== rnk, Regulator of nucleoside diphosphate kinase in Cupriavidus metallidurans ==

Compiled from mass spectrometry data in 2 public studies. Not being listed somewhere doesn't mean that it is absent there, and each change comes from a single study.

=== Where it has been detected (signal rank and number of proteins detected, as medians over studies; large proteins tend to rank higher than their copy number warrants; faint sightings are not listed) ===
- cultured cells | no. 1000 of 1900 (2 studies, 840 to 1200)

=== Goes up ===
- Cupriavidus metallidurans CH34 cells in mineral water | copper (24 h) vs untreated | 4.4-fold (n=3)
- Cupriavidus metallidurans CH34 cells in mineral water | copper ions (3 days) vs untreated | 3.3-fold (n=3)
- Cupriavidus metallidurans CH34 cells in mineral water | copper ions (4 days) vs untreated | 3-fold (n=3)